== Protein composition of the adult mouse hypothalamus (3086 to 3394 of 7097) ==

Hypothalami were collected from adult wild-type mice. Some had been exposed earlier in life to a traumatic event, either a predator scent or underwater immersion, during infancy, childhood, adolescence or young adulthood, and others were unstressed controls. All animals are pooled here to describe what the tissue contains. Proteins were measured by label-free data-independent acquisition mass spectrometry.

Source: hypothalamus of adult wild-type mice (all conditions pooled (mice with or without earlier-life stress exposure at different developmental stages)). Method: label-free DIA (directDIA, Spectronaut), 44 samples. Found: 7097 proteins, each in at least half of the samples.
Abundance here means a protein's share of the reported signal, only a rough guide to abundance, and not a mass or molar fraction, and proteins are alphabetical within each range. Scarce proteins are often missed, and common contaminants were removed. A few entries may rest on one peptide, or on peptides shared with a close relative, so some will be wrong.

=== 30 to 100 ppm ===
Abhd11 (sn-1-specific diacylglycerol lipase ABHD11) [Q8K4F5]; Abhd4 ((Lyso)-N-acylphosphatidylethanolamine lipase) [Q8VD66]; Acot2 (Acyl-coenzyme A thioesterase 2, mitochondrial) [Q9QYR9]; Acp2 (Lysosomal acid phosphatase) [P24638]; Ajm1 (Apical junction component 1 homolog) [A2AJA9]; Alg10b (Dol-P-Glc:Glc(2)Man(9)GlcNAc(2)-PP-Dol alpha-1,2-glucosyltransferase) [Q3UGP8]; Alg5 (Dolichyl-phosphate beta-glucosyltransferase) [Q9DB25]; Amt (Aminomethyltransferase, mitochondrial) [Q8CFA2]; Anapc2 (Anaphase-promoting complex subunit 2) [Q8BZQ7].
Ankmy2 (Ankyrin repeat and MYND domain-containing protein 2) [Q3TPE9]; Arglu1 (Arginine and glutamate-rich protein 1) [Q3UL36]; Arhgap32 (Rho GTPase-activating protein 32) [Q811P8]; Arhgef9 (Rho guanine nucleotide exchange factor 9) [Q3UTH8]; Armcx2 (Armadillo repeat-containing X-linked protein 2) [Q6A058]; Atp8a2 (Phospholipid-transporting ATPase IB) [P98200]; Bloc1s2 (Biogenesis of lysosome-related organelles complex 1 subunit 2) [Q9CWG9]; C2cd5 (C2 domain-containing protein 5) [A0A0N4SW93]; Camk4 (Calcium/calmodulin-dependent protein kinase type IV) [P08414].
Chid1 (Chitinase domain-containing protein 1) [Q922Q9]; Clvs2 (Clavesin-2) [Q8BG92]; Cnrip1 (CB1 cannabinoid receptor-interacting protein 1) [Q5M8N0]; Cntn4 (Contactin-4) [Q69Z26]; Cp (Ceruloplasmin) [Q61147]; Crocc (Rootletin) [Q8CJ40]; Cryl1 (Lambda-crystallin homolog) [Q99KP3]; Ctsb (Cathepsin B) [P10605]; Ctsz (Cathepsin Z) [Q9WUU7].
Custos (Protein CUSTOS) [Q3UY34]; D3Ertd751e (UPF0462 protein C4orf33 homolog) [Q8BGN2]; Dock3 (Dedicator of cytokinesis protein 3) [Q8CIQ7]; Efr3a (Protein EFR3 homolog A) [Q8BG67]; Ehbp1 (EH domain-binding protein 1) [Q69ZW3]; Eif2b1 (Translation initiation factor eIF2B subunit alpha) [Q99LC8]; Eps15 (Epidermal growth factor receptor substrate 15) [P42567]; Extl2 (Exostosin-like 2) [Q9ES89]; Fbxl16 (F-box/LRR-repeat protein 16) [A2RT62].
Gatm (Glycine amidinotransferase, mitochondrial) [Q9D964]; Gca (Grancalcin) [Q8VC88]; Gcdh (Glutaryl-CoA dehydrogenase, mitochondrial) [Q60759]; Ggact (Gamma-glutamylaminecyclotransferase) [Q923B0]; Glb1 (Beta-galactosidase) [P23780]; Gli1 (Zinc finger protein GLI1) [P47806]; Gmppa (Mannose-1-phosphate guanylyltransferase regulatory subunit alpha) [Q922H4]; Gmpr2 (GMP reductase 2) [Q99L27]; Gng11 (Guanine nucleotide-binding protein G(I)/G(S)/G(O) subunit gamma-11) [P61953].
Gria4 (Glutamate receptor 4) [Q9Z2W8]; Herc4 (Probable E3 ubiquitin-protein ligase HERC4) [Q6PAV2]; Iqcb1 (IQ calmodulin-binding motif-containing protein 1) [Q8BP00]; Isg15 (Ubiquitin-like protein ISG15) [Q64339]; Kbtbd2 (Kelch repeat and BTB domain-containing protein 2) [G3X9X1]; Kcna1 (Potassium voltage-gated channel subfamily A member 1) [P16388]; Kcnab1 (Voltage-gated potassium channel subunit beta-1) [P63143]; Kcnip3 (Calsenilin) [Q9QXT8]; Kpna6 (Importin subunit alpha-7) [O35345].
Ktn1 (Kinectin 1) [A0A087WNW3]; Lrrc7 (Leucine-rich repeat-containing protein 7) [Q80TE7]; Lyrm4 (LYR motif-containing protein 4) [Q8K215]; Mark4 (MAP/microtubule affinity-regulating kinase 4) [Q8CIP4]; Mettl26 (Methyltransferase-like 26) [Q9DCS2]; Mrtfb (Myocardin-related transcription factor B) [P59759]; Mydgf (Myeloid-derived growth factor) [Q9CPT4]; Ncbp2 (Nuclear cap-binding protein subunit 2) [Q9CQ49]; Ngb (Neuroglobin) [Q9ER97].
Nherf2 (Na(+)/H(+) exchange regulatory cofactor NHE-RF) [A0A0R4IZX2]; Nsdhl (Sterol-4-alpha-carboxylate 3-dehydrogenase, decarboxylating) [Q9R1J0]; Nudt16 (U8 snoRNA-decapping enzyme) [Q6P3D0]; Penk (Proenkephalin-A) [P22005]; Pf4 (Platelet factor 4) [Q9Z126]; Pip4p1 (Type 1 phosphatidylinositol 4,5-bisphosphate 4-phosphatase) [Q3TWL2]; Polr2i (DNA-directed RNA polymerase II subunit RPB9) [P60898]; Ppcdc (Phosphopantothenoylcysteine decarboxylase) [Q8BZB2]; Ppm1b (Protein phosphatase 1B) [Q99NF7].
Ppp2r5a (Serine/threonine-protein phosphatase 2A 56 kDa regulatory subunit alpha isoform) [Q6PD03]; Ptbp1 (Polypyrimidine tract-binding protein 1) [P17225]; Rab33a (Ras-related protein Rab-33A) [P97950]; Rae1 (mRNA export factor) [Q8C570]; Rbm12 (RNA-binding protein 12) [Q8R4X3]; Rp2 (Protein XRP2) [Q9EPK2]; Rwdd2a (RWD domain-containing protein 2A) [Q9D9S3]; Slc23a2 (Solute carrier family 23 member 2) [Q9EPR4]; Slc35b4 (Nucleotide sugar transporter SLC35B4) [Q8CIA5].
Slc38a1 (Sodium-coupled neutral amino acid symporter 1) [Q8K2P7]; Slc7a3 (Cationic amino acid transporter 3) [P70423]; Slc8a3 (Solute carrier family 8 (sodium/calcium exchanger), member 3) [E9PX50]; Slc9a7 (Sodium/hydrogen exchanger 7) [Q8BLV3]; Smc3 (Structural maintenance of chromosomes protein 3) [Q9CW03]; Smu1 (WD40 repeat-containing protein SMU1) [Q3UKJ7]; Smyd3 (Histone-lysine N-methyltransferase SMYD3) [Q9CWR2]; Snf8 (Vacuolar-sorting protein SNF8) [Q9CZ28]; Ssh1 (Protein phosphatase Slingshot homolog 1) [Q76I79].
Steap3 (Metalloreductase STEAP3) [Q8CI59]; Syap1 (Synapse-associated protein 1) [Q9D5V6]; Syt17 (Synaptotagmin-17) [Q920M7]; Tbcel (Tubulin-specific chaperone cofactor E-like protein) [Q8C5W3]; Tcf20 (Transcription factor 20) [Q9EPQ8]; Tmco1 (Calcium load-activated calcium channel) [Q921L3]; Tmem33 (Transmembrane protein 33) [Q9CR67]; Tnks1bp1 (182 kDa tankyrase-1-binding protein) [P58871]; Ube3c (Ubiquitin-protein ligase E3C) [Q80U95].
Vps4b (Vacuolar protein sorting-associated protein 4B) [P46467]; Vtn (Vitronectin) [P29788]; Washc4 (WASH complex subunit 4) [Q3UMB9]; Wipi2 (WD repeat domain phosphoinositide-interacting protein 2) [Q80W47]; Zmpste24 (CAAX prenyl protease 1 homolog) [Q80W54].

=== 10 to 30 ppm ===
Aamdc (Mth938 domain-containing protein) [Q8R0P4]; Aatk (Serine/threonine-protein kinase LMTK1) [Q80YE4]; Abcb1a (ATP-dependent translocase ABCB1) [P21447]; Abcf1 (ATP-binding cassette sub-family F member 1) [Q6P542]; Acbd6 (Acyl-CoA-binding domain-containing protein 6) [Q9D061]; Adam11 (Disintegrin and metalloproteinase domain-containing protein 11) [Q9R1V4]; Adcyap1 (Pituitary adenylate cyclase-activating polypeptide) [O70176]; Adgra1 (Adhesion G protein-coupled receptor A1) [Q8C4G9]; Adpgk (ADP-dependent glucokinase) [Q8VDL4]; Agfg2 (Arf-GAP domain and FG repeat-containing protein 2) [Q80WC7]; Agrn (Agrin) [M0QWP1]; Aktip (AKT-interacting protein) [Q64362]; Amigo1 (Amphoterin-induced protein 1) [Q80ZD8]; Anp32b (Acidic leucine-rich nuclear phosphoprotein 32 family member B) [Q9EST5]; Anxa4 (Annexin A4) [P97429]; Apoc3 (Apolipoprotein C-III) [P33622]; Asic1 (Acid-sensing ion channel 1) [Q6NXK8]; Atg16l1 (Autophagy-related protein 16-1) [Q8C0J2]; Atp6ap1 (V-type proton ATPase subunit S1) [Q9R1Q9]; Bbs1 (BBSome complex member BBS1) [Q3V3N7]; Bzw1 (eIF5-mimic protein 2) [Q9CQC6]; C1qb (Complement C1q subcomponent subunit B) [P14106]; C1qtnf4 (Complement C1q tumor necrosis factor-related protein 4) [Q8R066]; Cc2d1a (Coiled-coil and C2 domain-containing protein 1A) [Q8K1A6]; Ccr3 (Probable C-C chemokine receptor type 3) [P51678].
Cd2ap (CD2-associated protein) [Q9JLQ0]; Cd44 (CD44 antigen) [P15379]; Cdc16 (Cell division cycle protein 16 homolog) [Q8R349]; Celf1 (CUGBP Elav-like family member 1) [P28659]; Cep97 (Centrosomal protein of 97 kDa) [Q9CZ62]; Chd4 (Chromodomain-helicase-DNA-binding protein 4) [Q6PDQ2]; Ciapin1 (Anamorsin) [Q8WTY4]; Clic1 (Chloride intracellular channel protein 1) [Q9Z1Q5]; Col6a5 (Collagen alpha-5(VI) chain) [A6H584]; Commd9 (COMM domain-containing protein 9) [Q8K2Q0]; Cpne7 (Copine-7) [Q0VE82]; Cptp (Ceramide-1-phosphate transfer protein) [Q8BS40]; Cracdl (Capping protein inhibiting regulator of actin like) [E9Q3M9]; Cryzl1 (Quinone oxidoreductase-like protein 1) [Q921W4]; Csnk1e (Casein kinase I isoform epsilon) [Q9JMK2]; Ctsf (Cathepsin F) [Q9R013]; D17h6s53e (Uncharacterized protein C6orf47 homolog) [Q9Z1R4]; Dap3 (Small ribosomal subunit protein mS29) [Q9ER88]; Ddx23 (Probable ATP-dependent RNA helicase DDX23) [D3Z0M9]; Ddx46 (Probable ATP-dependent RNA helicase DDX46) [Q569Z5]; Dhrs7 (Dehydrogenase/reductase SDR family member 7) [Q9CXR1]; Dipk1b (Divergent protein kinase domain 1B) [Q99ML4]; Dmwd (Dystrophia myotonica WD repeat-containing protein) [Q08274]; Dnajb1 (DnaJ homolog subfamily B member 1) [Q9QYJ3]; Dock4 (Dedicator of cytokinesis protein 4) [P59764].
Drg1 (Developmentally-regulated GTP-binding protein 1) [P32233]; Dtymk (Thymidylate kinase) [P97930]; Efl1 (Elongation factor-like GTPase 1) [Q8C0D5]; Eif2a (Eukaryotic translation initiation factor 2A) [Q8BJW6]; Etnk1 (Ethanolamine kinase 1) [Q9D4V0]; Eva1a (Protein eva-1 homolog A) [Q91WM6]; Exosc6 (Exosome complex component MTR3) [Q8BTW3]; Fbxo22 (F-box only protein 22) [Q78JE5]; Folh1 (Glutamate carboxypeptidase 2) [O35409]; Fry (Protein furry homolog) [E9Q8I9]; Fundc2 (FUN14 domain-containing protein 2) [Q9D6K8]; Grb10 (Growth factor receptor-bound protein 10) [Q60760]; Grcc10 (Protein C10) [O35127]; Gstm4 (Glutathione S-transferase Mu 4) [Q8R5I6]; Gstt1 (Glutathione S-transferase theta-1) [Q64471]; Hapln2 (Hyaluronan and proteoglycan link protein 2) [Q9ESM3]; Hbs1l (HBS1-like protein) [Q69ZS7]; Hectd4 (HECT domain E3 ubiquitin protein ligase 4) [E9Q2E4]; Hnrnpf (Heterogeneous nuclear ribonucleoprotein F) [Q9Z2X1]; Hspb1 (Heat shock protein beta-1) [P14602]; Ica1 (Islet cell autoantigen 1) [P97411]; Impdh2 (Inosine-5'-monophosphate dehydrogenase 2) [P24547]; Inmt (Indolethylamine N-methyltransferase) [P40936]; Iqgap1 (Ras GTPase-activating-like protein IQGAP1) [Q9JKF1]; Iscu (Iron-sulfur cluster assembly enzyme ISCU) [Q9D7P6].
Itfg1 (T-cell immunomodulatory protein) [Q99KW9]; Jakmip1 (Janus kinase and microtubule interacting protein 1) [D3Z4U5]; Josd2 (Josephin-2) [Q9CR30]; Kif3b (Kinesin-like protein KIF3B) [Q61771]; Kif3c (Kinesin-like protein KIF3C) [O35066]; Lamtor2 (Ragulator complex protein LAMTOR2) [Q9JHS3]; Lancl3 (LanC-like protein 3) [Q8CD19]; Lgmn (Legumain) [O89017]; Lims1 (LIM and senescent cell antigen-like-containing domain protein 1) [Q99JW4]; Lmtk3 (Serine/threonine-protein kinase LMTK3) [Q5XJV6]; Lpcat3 (Lysophospholipid acyltransferase 5) [Q91V01]; Luc7l (Putative RNA-binding protein Luc7-like 1) [Q9CYI4]; Lypd1 (Ly6/PLAUR domain-containing protein 1) [Q8BLC3]; M6pr (Cation-dependent mannose-6-phosphate receptor) [P24668]; Magel2 (MAGE-like protein 2) [Q9QZ04]; Maip1 (m-AAA protease-interacting protein 1, mitochondrial) [Q8BHE8]; Map2k7 (Dual specificity mitogen-activated protein kinase kinase 7) [Q8CE90]; Map3k4 (Mitogen-activated protein kinase kinase kinase 4) [O08648]; Mink1 (Misshapen-like kinase 1) [Q9JM52]; Mrs2 (Magnesium transporter MRS2 homolog, mitochondrial) [Q5NCE8]; Mybbp1a (Myb-binding protein 1A) [Q7TPV4]; Naa50 (N-alpha-acetyltransferase 50) [Q6PGB6]; Nanp (N-acylneuraminate-9-phosphatase) [Q9CPT3]; Nck2 (Cytoplasmic protein NCK2) [O55033]; Ndufaf7 (Protein arginine methyltransferase NDUFAF7, mitochondrial) [Q9CWG8].
Nelfcd (Negative elongation factor D) [Q922L6]; Nhlrc2 (NHL repeat-containing protein 2) [Q8BZW8]; Nlgn4l (Neuroligin 4-like) [B0F2B4]; Nova2 (RNA-binding protein Nova-2) [A0A1W2P872]; Npdc1 (Neural proliferation differentiation and control protein 1) [Q64322]; Nrp2 (Neuropilin-2) [O35375]; Nub1 (NEDD8 ultimate buster 1) [P54729]; Nudt4 (Diphosphoinositol polyphosphate phosphohydrolase 2) [Q8R2U6]; Nup62 (Nuclear pore glycoprotein p62) [Q63850]; Nup98 (Nuclear pore complex protein Nup98-Nup96) [Q6PFD9]; Nxn (Nucleoredoxin) [P97346]; Otud6b (Deubiquitinase OTUD6B) [Q8K2H2]; Pcdh7 (Protocadherin 7) [A0A0A6YY83]; Pdzd8 (PDZ domain-containing protein 8) [B9EJ80]; Phka1 (Phosphorylase b kinase regulatory subunit alpha, skeletal muscle isoform) [P18826]; Phospho1 (Phosphoethanolamine/phosphocholine phosphatase) [Q8R2H9]; Pin4 (Peptidyl-prolyl cis-trans isomerase NIMA-interacting 4) [Q9CWW6]; Pisd (Phosphatidylserine decarboxylase proenzyme, mitochondrial) [Q8BSF4]; Pitpnm3 (Membrane-associated phosphatidylinositol transfer protein 3) [Q3UHE1]; Polr2b (DNA-directed RNA polymerase II subunit RPB2) [Q8CFI7]; Ppp1r12c (Protein phosphatase 1 regulatory subunit 12C) [Q3UMT1]; Ppp1r14c (Protein phosphatase 1 regulatory subunit 14C) [Q8R4S0]; Ppp1r16a (Protein phosphatase 1 regulatory subunit 16A) [Q923M0]; Prkaa2 (5'-AMP-activated protein kinase catalytic subunit alpha-2) [Q8BRK8]; Prkab2 (5'-AMP-activated protein kinase subunit beta-2) [Q6PAM0].
Prom1 (Prominin 1) [Q8CDK8]; Prrc1 (Protein PRRC1) [Q3UPH1]; Ptdss2 (Phosphatidylserine synthase 2) [Q9Z1X2]; Pum1 (Pumilio homolog 1) [Q80U78]; Q9CYS6 (Uncharacterized protein C2orf72 homolog); Qrsl1 (Glutamyl-tRNA(Gln) amidotransferase subunit A, mitochondrial) [Q9CZN8]; Rab27b (Ras-related protein Rab-27B) [Q99P58]; Rabgef1 (Rab5 GDP/GTP exchange factor) [Q9JM13]; Rbm26 (RNA-binding protein 26) [Q6NZN0]; Rcan1 (Calcipressin-1) [Q9JHG6]; Rcc1 (Regulator of chromosome condensation) [Q8VE37]; Rdh11 (Retinol dehydrogenase 11) [Q9QYF1]; Rpa2 (Replication protein A 32 kDa subunit) [Q62193]; Rpap3 (RNA polymerase II-associated protein 3) [Q9D706]; Rprd1a (Regulation of nuclear pre-mRNA domain-containing protein 1A) [Q8VDS4]; Rprd1b (Regulation of nuclear pre-mRNA domain-containing protein 1B) [Q9CSU0]; Rufy2 (RUN and FYVE domain-containing protein 2) [Q8R4C2]; Sardh (Sarcosine dehydrogenase, mitochondrial) [Q99LB7]; Sars2 (Serine--tRNA ligase, mitochondrial) [Q9JJL8]; Scaf8/Scaf4 (SR-related and CTD-associated factor 8) [Q6DID3]; Scrib (Protein scribble homolog) [Q80U72]; Sec23ip (SEC23-interacting protein) [Q6NZC7]; Sec61a1 (Protein transport protein Sec61 subunit alpha isoform 1) [P61620]; Sec61a2 (Protein transport protein Sec61 subunit alpha isoform 2) [Q9JLR1]; Seh1l (Nucleoporin SEH1) [Q8R2U0].
Serpine2 (Glia-derived nexin) [Q07235]; Sf3b4 (Splicing factor 3B subunit 4) [Q8QZY9]; Sgpl1 (Sphingosine-1-phosphate lyase 1) [Q8R0X7]; Sipa1l1 (Signal-induced proliferation-associated 1-like protein 1) [Q8C0T5]; Sirt3 (NAD-dependent protein deacetylase sirtuin-3) [Q8R104]; Slc1a1 (Excitatory amino acid transporter 3) [P51906]; Slc1a6 (Excitatory amino acid transporter 4) [O35544]; Slc24a2 (Sodium/potassium/calcium exchanger 2) [Q8BUN9]; Slc29a2 (Equilibrative nucleoside transporter 2) [Q61672]; Slc39a12 (Zinc transporter ZIP12) [Q5FWH7]; Smad4 (Mothers against decapentaplegic homolog 4) [P97471]; Snrnp40 (U5 small nuclear ribonucleoprotein 40 kDa protein) [Q6PE01]; Snx15 (Sorting nexin-15) [Q91WE1]; Snx16 (Sorting nexin-16) [Q8C080]; Snx32 (Sorting nexin-32) [Q80ZJ7]; Spag7 (Sperm-associated antigen 7) [Q7TNE3]; Spast (Spastin) [Q9QYY8]; Specc1 (Cytospin-B) [Q5SXY1]; Spock2 (Testican-2) [Q9ER58]; Stmn2 (Stathmin-2) [P55821]; Stum (Protein stum homolog) [Q0VBF8]; Sugp2 (SURP and G-patch domain-containing protein 2) [Q8CH09]; Tacc1 (Transforming acidic coiled-coil-containing protein 1) [Q6Y685]; Tacc2 (Transforming acidic coiled-coil-containing protein 2) [Q9JJG0]; Tamm41 (Phosphatidate cytidylyltransferase, mitochondrial) [Q3TUH1].
Tbc1d15 (TBC1 domain family member 15) [Q9CXF4]; Tbc1d17 (TBC1 domain family member 17) [Q8BYH7]; Tenm2 (Teneurin-2) [Q9WTS5]; Tk2 (Thymidine kinase 2, mitochondrial) [Q9R088]; Tmed5 (Transmembrane emp24 domain-containing protein 5) [Q9CXE7]; Tmem109 (Voltage-gated monoatomic cation channel TMEM109) [Q3UBX0]; Tmem132e (Transmembrane protein 132E) [Q6IEE6]; Tmem184b (Transmembrane protein 184b) [A0A2I3BQI5]; Tmem63b (Mechanosensitive cation channel TMEM63B) [Q3TWI9]; Tmem87a (Transmembrane protein 87A) [Q8BXN9]; Top1 (DNA topoisomerase 1) [Q04750]; Tpd52l1 (Tumor protein D53) [O54818]; Tpm2 (Tropomyosin beta chain) [P58774]; Tsc22d3 (TSC22 domain family protein 3) [Q9Z2S7]; Tsfm (Elongation factor Ts, mitochondrial) [Q9CZR8]; Txndc12 (Thioredoxin domain-containing protein 12) [Q9CQU0]; Uap1 (UDP-N-acetylhexosamine pyrophosphorylase) [Q91YN5]; Ubr1 (E3 ubiquitin-protein ligase UBR1) [O70481]; Ubr2 (E3 ubiquitin-protein ligase UBR2) [Q6WKZ8]; Upf2 (Regulator of nonsense transcripts 2) [A2AT37]; Uqcc2 (Ubiquinol-cytochrome c reductase complex assembly factor 2) [Q9CQY6]; Usp24 (Ubiquitin carboxyl-terminal hydrolase 24) [B1AY13]; Usp46 (Ubiquitin carboxyl-terminal hydrolase 46) [P62069]; Vamp4 (Vesicle-associated membrane protein 4) [O70480]; Vps37c (Vacuolar protein sorting-associated protein 37C) [Q8R105].
Vti1a (Vesicle transport through interaction with t-SNAREs homolog 1A) [O89116]; Wdr13 (WD repeat-containing protein 13) [Q91V09]; Xpnpep3 (Xaa-Pro aminopeptidase 3) [B7ZMP1]; Ybx3 (Y-box-binding protein 3) [Q9JKB3]; Zyg11b (Protein zyg-11 homolog B) [Q3UFS0].